# Lamp1, Lysosome-associated membrane glycoprotein 1, Mus musculus (entries 1 to 243 of 487)

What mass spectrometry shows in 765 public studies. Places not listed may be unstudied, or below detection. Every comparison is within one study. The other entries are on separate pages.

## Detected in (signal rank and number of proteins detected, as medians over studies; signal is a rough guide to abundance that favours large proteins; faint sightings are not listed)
- macrophages  #46 of 5500 (2 studies, 24 to 67)
- mini-oocytes  #76 of 6000 (1 study)
- GT1-7 cells  #65 of 3700 (1 study)
- bone marrow-derived macrophages (Mus musculus with Mycobacterium avium)  #64 of 2100 (1 study)
- nucleus pulposus  #110 of 4300 (1 study)
- spinal cord macrophages  #160 of 8400 (1 study)
- Hoxb8-derived macrophages  #150 of 5100 (2 studies, 9 to 280)
- lymph node fibroblastic reticular cells  #120 of 2800 (1 study)
- peritoneal mast cells  #160 of 4700 (1 study)
- 3T3-L1 adipocytes  #120 of 3000 (1 study)
- splenic red pulp macrophages  #210 of 6400 (1 study)
- cultured microglia  #240 of 7000 (1 study)
- hepatoma cells  #270 of 8600 (1 study)
- tenocytes  #240 of 6200 (1 study)
- gonadal white adipocytes  #270 of 7600 (1 study)
- cortical cultures (Mus musculus with Human alphaherpesvirus 1)  #210 of 4100 (1 study)
- renal proximal tubule cells  #150 of 2000 (1 study)
- IMG microglial cells  #300 of 7700 (2 studies, 280 to 310)
- cortical cultures  #220 of 4200 (1 study)
- C2C12 cells  #270 of 6100 (2 studies, 190 to 350)
- bone marrow-derived dendritic cells  #190 of 2900 (2 studies, 180 to 200)
- Hoxb8-derived neutrophils  #230 of 3900 (1 study)
- bone marrow-derived dendritic cells (Mus musculus with Murine coronavirus)  #190 of 2600 (1 study)
- bone marrow-derived macrophages  #220 of 3600 (13 studies, middle half 90 to 570)
- microglia  #290 of 5600 (10 studies, middle half 160 to 480)
- superior mesenteric artery  #190 of 2400 (1 study)
- MIN6 cells  #290 of 5600 (2 studies, 120 to 460)
- cancer-associated fibroblasts  #300 of 5500 (1 study)
- back skin dermis  #190 of 1900 (1 study)
- mast cells  #360 of 6600 (1 study)
- RIL-175 cells  #210 of 1900 (1 study)
- liver-recruited macrophages  #340 of 4600 (1 study)
- cecal submucosal edema  #230 of 2100 (1 study)
- kidney glomerulus  #480 of 8800 (1 study)
- J774A.1 cells  #410 of 5900 (1 study)
- cortical GFP-negative cells  #340 of 3900 (2 studies, 300 to 380)
- full-grown oocytes  #320 of 3200 (2 studies, 120 to 510)
- MutuDC cells  #450 of 6400 (1 study)
- germinal vesicle oocytes  #350 of 3800 (2 studies, 230 to 470)
- reprogrammed hepatocytes  #370 of 3800 (1 study)
- ear dermis  #270 of 2000 (1 study)
- pancreatic islets  #470 of 5900 (5 studies, 350 to 1300)
- peritoneal exudate cells  #440 of 4700 (1 study)
- podocytes  #480 of 5500 (2 studies, 70 to 890)
- late 2-cell embryo  #480 of 5200 (2 studies, 330 to 630)
- intestinal epithelial cells  #570 of 7300 (1 study)
- oocytes and preimplantation embryos  #350 of 2600 (1 study)
- dorsal root ganglion  #610 of 7900 (3 studies, 470 to 860)
- BMA3.1A7 cells  #510 of 5500 (1 study)
- thoracic aorta  #620 of 7900 (1 study)
- alveolar macrophages  #450 of 4000 (1 study)
- EpH4 cells  #300 of 1800 (1 study)
- BV-2 cells  #470 of 4300 (4 studies, 430 to 520)
- RAW264.7 cells  #520 of 4900 (5 studies, 46 to 750)
- peritoneal macrophages  #610 of 6800 (1 study)
- MII oocytes  #450 of 3800 (4 studies, 350 to 510)
- oocytes  #330 of 2000 (9 studies, middle half 270 to 820)
- astrocytes  #620 of 6800 (2 studies, 440 to 800)
- brain endothelial cells  #500 of 4300 (5 studies, 320 to 810)
- Pfa1 cells  #490 of 4100 (1 study)
- late 1-cell embryo  #560 of 5200 (2 studies, 370 to 760)
- kidney tubules  #610 of 6100 (2 studies, 440 to 780)
- blood serum  #210 of 680 (2 studies, 200 to 220)
- visceral adipose tissue  #650 of 6300 (2 studies, 410 to 880)
- gonadal white adipose tissue  #270 of 1000 (1 study)
- pancreatic cancer cells  #690 of 7100 (1 study)
- paw skin  #690 of 6900 (2 studies, 630 to 740)
- Hepa 1-6 cells  #660 of 6100 (2 studies, 620 to 700)
- calvarial osteoblasts  #600 of 4800 (1 study)
- hematopoietic progenitor cells  #710 of 6600 (1 study)
- cortico-hippocampal neurons  #540 of 3800 (1 study)
- embryonic fibroblasts  #620 of 4800 (26 studies, middle half 320 to 950)
- monocytic MDSCs  #390 of 1900 (1 study)
- urine  #330 of 1300 (2 studies, 180 to 480)
- CLU177 cells  #590 of 4100 (1 study)
- metaphase II oocytes  #390 of 1600 (1 study)
- Renca cells  #290 of 920 (1 study)
- bone marrow monocytes  #620 of 4100 (1 study)
- MPC3 cells  #490 of 2500 (1 study)
- MEF cells  #700 of 5100 (1 study)
- pericytes  #690 of 5000 (1 study)
- pancreatic ductal adenocarcinoma xenograft (Homo sapiens with Mus musculus)  #520 of 2800 (1 study)
- ML-1 cells  #830 of 7000 (1 study)
- intestine  #770 of 6000 (4 studies, 400 to 2000)
- bone marrow  #510 of 2600 (5 studies, 480 to 630)
- subcutaneous adipose tissue  #800 of 6200 (2 studies, 560 to 1000)
- cortical neurons  #730 of 5200 (8 studies, middle half 420 to 1900)
- cerebrospinal fluid  #330 of 1100 (7 studies, 180 to 430)
- 1-cell embryo  #460 of 2000 (2 studies, 390 to 520)
- sciatic nerve  #760 of 5500 (6 studies, 440 to 1800)
- blood myeloid cells  #800 of 6000 (1 study)
- 4-cell embryo  #430 of 1700 (4 studies, 340 to 590)
- hippocampal neurons  #900 of 7300 (2 studies, 310 to 1500)
- lineage-negative bone marrow cells  #670 of 4000 (1 study)
- cortical thymic epithelial cells  #570 of 2900 (1 study)
- subcutaneous white adipose tissue  #830 of 6100 (3 studies, 810 to 830)
- pulmonary artery smooth muscle cells  #500 of 2200 (1 study)
- C2C12 myotubes  #650 of 3700 (4 studies, 33 to 1300)
- blastocyst  #700 of 4200 (5 studies, 540 to 1500)
- granulosa cells  #610 of 3200 (1 study)
- stomach  #950 of 7700 (3 studies, 950 to 1500)
- 2-cell embryo  #470 of 1800 (2 studies, 420 to 520)
- 8-cell embryo  #480 of 1900 (4 studies, 370 to 730)
- Neuro-2a cells  #790 of 5200 (4 studies, 78 to 1100)
- femur  #670 of 3700 (2 studies, 630 to 710)
- forearm bone  #880 of 6400 (1 study)
- gonadal adipose tissue  #900 of 6400 (1 study)
- spleen  #910 of 6300 (12 studies, middle half 690 to 1300)
- skeletal muscle fibers  #500 of 1800 (1 study)
- leukemia stem cells  #910 of 6100 (2 studies, 550 to 1300)
- kidney (Mus musculus with Mouse kidney parvovirus)  #540 of 2100 (1 study)
- preosteoclasts  #890 of 5600 (1 study)
- bone marrow inflammatory monocytes  #980 of 6700 (1 study)
- primary myoblasts  #860 of 5000 (2 studies, 720 to 1000)
- embryo  #890 of 5400 (2 studies, 470 to 1300)
- pelvis  #950 of 6100 (1 study)
- lung  #900 of 5400 (20 studies, middle half 730 to 1300)
- brain interstitial fluid  #280 of 510 (1 study)
- hepatocytes  #780 of 3900 (5 studies, 280 to 1700)
- brown adipose tissue  #840 of 4300 (11 studies, middle half 700 to 1200)
- ascites  #490 of 1500 (2 studies, 340 to 650)
- blood basophils  #790 of 3700 (1 study)
- Hoxb8 progenitor cells  #900 of 4800 (1 study)
- liver sinusoidal endothelial cells  #1100 of 6500 (1 study)
- RAW264.7 cells (Mus musculus with Streptococcus suis)  #690 of 2800 (1 study)
- neuroblastoma tumor  #1200 of 8200 (2 studies, 1100 to 1200)
- epididymal white adipose tissue  #970 of 5500 (4 studies, 580 to 1100)
- pluripotent stem cells  #1100 of 7000 (1 study)
- skin fibroblasts  #990 of 5400 (1 study)
- circle of Willis  #850 of 4000 (1 study)
- calvaria  #920 of 4600 (1 study)
- small intestine  #1100 of 6000 (2 studies, 790 to 1300)
- adipose tissue  #1100 of 6500 (1 study)
- liver endothelial cells  #890 of 4100 (1 study)
- glomerulus  #890 of 4100 (4 studies, 380 to 1300)
- AML cells  #1000 of 5600 (1 study)
- morula  #690 of 2400 (4 studies, 170 to 790)
- KP-1 cells  #860 of 3600 (1 study)
- small intestine epithelium  #940 of 4200 (2 studies, 920 to 970)
- iKras PDAC cells  #1000 of 5100 (1 study)
- NSC-34 cells  #1200 of 6300 (1 study)
- intestinal crypt (Paneth cell-enriched)  #470 of 1000 (1 study)
- cerebral microvessels  #720 of 2300 (1 study)
- testis  #1100 of 5500 (8 studies, middle half 920 to 1800)
- NCU10K cells  #900 of 3600 (1 study)
- pancreas  #1100 of 4800 (4 studies, 560 to 1500)
- primary hepatocytes  #1100 of 4900 (2 studies, 500 to 1600)
- thymus  #1400 of 7800 (3 studies, 1400 to 2800)
- B16 cells  #1100 of 5600 (1 study)
- NIH-3T3 cells  #1100 of 4900 (7 studies, 500 to 2600)
- left ventricle  #1100 of 4800 (5 studies, 890 to 2600)
- Y1 cells  #920 of 3400 (1 study)
- right ventricle  #1100 of 4900 (3 studies, 910 to 2300)
- blood progenitor cells  #1400 of 8300 (1 study)
- muscle stem cells  #1200 of 5900 (2 studies, 1100 to 1400)
- ovary  #1300 of 6900 (2 studies, 1300 to 1400)
- osteoclasts  #930 of 3400 (1 study)
- AML12 cells  #1000 of 4100 (3 studies, 730 to 1700)
- hippocampal slice culture  #680 of 1800 (1 study)
- intestinal organoids  #1100 of 4600 (3 studies, 820 to 1700)
- aorta  #1000 of 4000 (4 studies, 580 to 1400)
- Paneth cells  #1100 of 4600 (1 study)
- cardiomyocytes  #1300 of 5800 (2 studies, 810 to 1700)
- kidney  #1200 of 5100 (25 studies, middle half 920 to 1700)
- soleus muscle  #1100 of 4200 (7 studies, 610 to 1600)
- middle cerebral artery  #560 of 1100 (1 study)
- primary neurons  #1600 of 9200 (1 study)
- jejunum  #1300 of 5400 (3 studies, 250 to 1500)
- mesangial cells  #1000 of 3500 (1 study)
- cortical astrocytes  #1100 of 3900 (2 studies, 450 to 1700)
- blood plasma  #530 of 950 (6 studies, 310 to 940)
- N9 microglia  #1400 of 6300 (1 study)
- skeletal muscle  #1000 of 3600 (11 studies, middle half 850 to 1200)
- natural killer cells  #1200 of 4600 (2 studies)
- Paneth cells (Mus musculus with Salmonella enterica)  #1200 of 4600 (1 study)
- bEnd.3 cells  #1300 of 5300 (2 studies, 710 to 1800)
- inhibitory forebrain neurons  #1100 of 3800 (1 study)
- neural stem cells  #1100 of 3600 (4 studies, 730 to 2000)
- saliva  #920 of 2700 (1 study)
- reticulocytes  #790 of 2000 (1 study)
- round spermatids  #1400 of 6100 (2 studies, 620 to 2200)
- immortalized bone marrow-derived macrophages  #1200 of 4400 (5 studies, 320 to 2200)
- γδT17 cells  #1400 of 6100 (1 study)
- suprachiasmatic nucleus  #700 of 1500 (1 study)
- bone marrow neutrophils  #1200 of 4000 (3 studies, 730 to 1800)
- forebrain excitatory neurons  #1300 of 4700 (1 study)
- spinal cord stem cell cultures  #1300 of 4900 (1 study)
- heart infarct border zone  #1000 of 2900 (1 study)
- glomerular endothelial cells  #1200 of 4000 (1 study)
- cerebellum  #1500 of 6000 (8 studies, middle half 1300 to 1900)
- lung endothelial cells  #580 of 900 (1 study)
- brainstem  #1400 of 5000 (2 studies, 960 to 1800)
- colon epithelial cells  #1300 of 4700 (5 studies, 630 to 3100)
- LM3 cells  #1500 of 5800 (1 study)
- embryonic stem cells  #1400 of 5000 (25 studies, middle half 1100 to 2000)
- lung neutrophils  #1200 of 4000 (2 studies, 740 to 1700)
- mIMCD-3 cells  #1400 of 5100 (2 studies, 520 to 2300)
- gastruloids  #1400 of 5000 (1 study)
- cortical projection neurons  #750 of 1400 (1 study)
- bronchoalveolar lavage fluid  #870 of 1900 (2 studies, 440 to 1300)
- kidney medullary cells  #1300 of 4200 (1 study)
- retina  #1500 of 5900 (6 studies, 1100 to 2600)
- skin  #1000 of 2600 (4 studies, 680 to 1700)
- fibroblasts  #1600 of 6400 (2 studies, 1000 to 2200)
- small mesenteric artery  #670 of 1100 (1 study)
- Hoxb8-FL cells  #1100 of 2600 (1 study)
- kidney cortex  #850 of 1700 (1 study)
- TtT/GF cells  #920 of 2000 (1 study)
- KPK cells  #1300 of 3700 (1 study)
- liver  #1500 of 4800 (83 studies, middle half 1100 to 1800)
- extensor digitorum longus muscle  #1200 of 3400 (2 studies, 860 to 1600)
- head  #1600 of 5800 (1 study)
- heart  #1400 of 4200 (25 studies, middle half 930 to 1600)
- spinal cord  #1200 of 3400 (4 studies, 900 to 1500)
- left atrium  #1600 of 5300 (2 studies, 1000 to 2100)
- aortic arch  #960 of 1900 (2 studies, 420 to 1500)
- pancreatic epithelial cells  #1600 of 5400 (1 study)
- C2C12 myoblasts  #910 of 1700 (1 study)
- flexor digitorum brevis muscle  #900 of 1700 (1 study)
- sperm  #1400 of 4200 (3 studies, 370 to 2200)
- sublingual gland  #1400 of 3900 (1 study)
- Pfa1 embryonic fibroblasts  #1200 of 2800 (1 study)
- spermatocytes  #1900 of 7000 (1 study)
- heart left ventricle  #1400 of 3500 (6 studies, 970 to 2000)
- right atrium  #1700 of 5500 (2 studies, 1100 to 2300)
- activated B cells  #2000 of 7800 (2 studies, 1600 to 2500)
- cardiac outflow tract  #1800 of 6200 (1 study)
- cecum  #1500 of 4200 (1 study)
- colon  #1400 of 3300 (10 studies, middle half 1200 to 1500)
- LLC cells  #1700 of 5500 (1 study)
- Ba/F3 cells  #1700 of 4900 (3 studies, 1600 to 2000)
- cochlea  #910 of 1500 (1 study)
- submandibular gland  #1500 of 3900 (1 study)
- large intestine  #2000 of 7300 (1 study)
- gastric epithelial cells  #1600 of 4400 (1 study)
- cortex  #1600 of 4200 (3 studies, 1300 to 2500)
- small cell lung cancer cells  #1800 of 5700 (1 study)
- immortalized macrophages  #1400 of 3400 (2 studies, 1200 to 1700)
- T cells  #1900 of 6100 (3 studies, 1500 to 3000)
- gastrocnemius muscle  #1500 of 3800 (4 studies, 1200 to 1800)
- mammary tumor cells  #1300 of 2800 (2 studies, 730 to 1800)
- retinal progenitor cells  #1700 of 4700 (1 study)
- synovial fluid  #1100 of 2000 (1 study)